**Triosephosphate isomerase (TPIS), Salmo salar**

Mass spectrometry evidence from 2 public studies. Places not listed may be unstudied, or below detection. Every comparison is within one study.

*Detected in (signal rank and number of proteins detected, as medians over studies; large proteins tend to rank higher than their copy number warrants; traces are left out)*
* telencephalon [#65 of 9700 (1 study)]
* optic tectum [#69 of 9400 (1 study)]
* pituitary gland [#76 of 9400 (1 study)]
* medulla oblongata [#76 of 9100 (1 study)]
* cerebellum [#80 of 9300 (1 study)]
* skin mucus [#440 of 860 (1 study)]